Rattus norvegicus Ranbp1 RAN binding protein 1

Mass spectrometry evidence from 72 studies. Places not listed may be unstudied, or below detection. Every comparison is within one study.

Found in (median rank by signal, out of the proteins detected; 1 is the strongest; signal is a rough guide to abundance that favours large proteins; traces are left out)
- heart primordium — rank 150 of 7200 (1 study)
- PC12 cells — rank 140 of 3700 (2 studies, 120 to 160)
- primitive heart tube — rank 220 of 7100 (1 study)
- cultured neuronal cells — rank 270 of 6300 (1 study)
- testis — rank 270 of 4400 (2 studies, 200 to 340)
- RCS cells — rank 270 of 3400 (1 study)
- INS-1E cells — rank 380 of 6300 (2 studies, 180 to 580)
- INS-1 cells — rank 390 of 5000 (1 study)
- thymus — rank 400 of 3800 (1 study)
- cortical neurons — rank 380 of 3300 (2 studies, 350 to 420)
- lung — rank 620 of 7600 (2 studies, 600 to 640)
- ovary — rank 360 of 2400 (1 study)
- astrocytes — rank 340 of 2200 (2 studies, 290 to 400)
- medial amygdala — rank 500 of 4500 (1 study)
- cardiac fibroblasts — rank 400 of 2800 (1 study)
- cardiomyocytes — rank 480 of 4000 (3 studies, 430 to 830)
- oligodendrocyte precursor cells — rank 480 of 3400 (1 study)
- cerebral cortex — rank 540 of 3900 (1 study)
- R28 cells — rank 650 of 4200 (1 study)
- nucleus accumbens — rank 820 of 5900 (2 studies, 490 to 1200)
- brain — rank 620 of 3000 (4 studies, 400 to 800)
- frontal cortex — rank 860 of 5800 (2 studies, 760 to 970)
- C6 cells — rank 320 of 770 (1 study)
- hippocampus — rank 790 of 4200 (10 studies, middle half 570 to 1200)
- neocortex — rank 710 of 3300 (1 study)
- bone marrow mesenchymal stromal cells — rank 1100 of 7300 (1 study)
- cerebellum molecular layer — rank 930 of 5100 (1 study)
- cerebellar white matter — rank 940 of 4900 (1 study)
- colon — rank 630 of 1800 (1 study)
- visual cortex — rank 700 of 1900 (1 study)
- spinal dorsal horn — rank 660 of 1700 (1 study)
- kidney — rank 1200 of 5100 (3 studies, 1200 to 1400)
- ependymal cells — rank 580 of 1100 (1 study)
- submandibular gland — rank 1200 of 4700 (1 study)
- atrial cardiomyocytes — rank 1200 of 4400 (1 study)
- left atrium — rank 1500 of 5600 (1 study)
- trigeminal ganglion — rank 1400 of 4800 (1 study)
- spermatids — rank 1300 of 4200 (1 study)
- heart — rank 1300 of 4400 (7 studies, 680 to 2700)
- right atrium — rank 1500 of 5700 (1 study)
- spermatocytes — rank 1300 of 4300 (1 study)
- right ventricle — rank 1500 of 5300 (1 study)
- cochlea — rank 990 of 2000 (1 study)
- medial prefrontal cortex — rank 1500 of 4500 (1 study)
- left ventricle — rank 1600 of 5400 (1 study)
- liver — rank 1400 of 3900 (6 studies, 840 to 1700)
- skeletal muscle — rank 1400 of 3400 (1 study)
- heart left ventricle — rank 1400 of 3300 (3 studies, 1000 to 1500)
- neurointermediate lobe of pituitary — rank 2200 of 7400 (2 studies, 1700 to 2800)
- primary hepatocytes — rank 1300 of 2200 (1 study)
- Sertoli cells — rank 1900 of 4400 (1 study)
- cardiomyocyte-neuron co-culture — rank 1500 of 2500 (1 study)
- NR8383 cells — rank 3500 of 6000 (1 study)

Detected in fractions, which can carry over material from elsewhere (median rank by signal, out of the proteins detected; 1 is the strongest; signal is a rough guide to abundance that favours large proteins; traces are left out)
- INS-1E cells, cytoplasm — rank 88 of 6800 (1 study)
- cultured neuronal cells, culture medium — rank 460 of 2900 (1 study)
- frontal cortex, synaptosomes — rank 1200 of 6700 (1 study)

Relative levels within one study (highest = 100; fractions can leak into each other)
- testis 100, lung 33, kidney 17, skeletal muscle 11
- testis 100, brain 55, liver 29, kidney 29
- tumor cell spheroids 100, angiotumoroids 89, microvascular fragment spheroids 46
- fractions of INS-1E cells: cytoplasm 100, whole 45, nucleus 1, membranes 1

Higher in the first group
- angiotumoroid (tumor cells plus microvascular fragments) vs microvascular fragment spheroid [angiotumoroids of primary rat breast tumor cells co-cultured with adipose-derived microvascular fragments in low-attachment culture vs spheroids of rat adipose-derived microvascular fragments grown in low-attachment culture]: 1.8× (n=4)

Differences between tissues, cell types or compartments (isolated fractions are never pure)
- brain vs liver [Rattus norvegicus]: 1.8× higher (n=3)
- cytoplasm vs total lysate [Rattus norvegicus INS-1E cells]: 1.7× higher (n=3)
- membrane fraction vs total lysate [Rattus norvegicus INS-1E cells]: 59× lower (n=3)
- nucleus vs total lysate [Rattus norvegicus INS-1E cells]: 34× lower (n=3)
- lung vs kidney [Rattus norvegicus]: 1.8× higher (n=4)
- testis vs kidney [Rattus norvegicus]: 6.2× higher (n=4)
- testis vs liver [Rattus norvegicus]: 3.2× higher (n=3)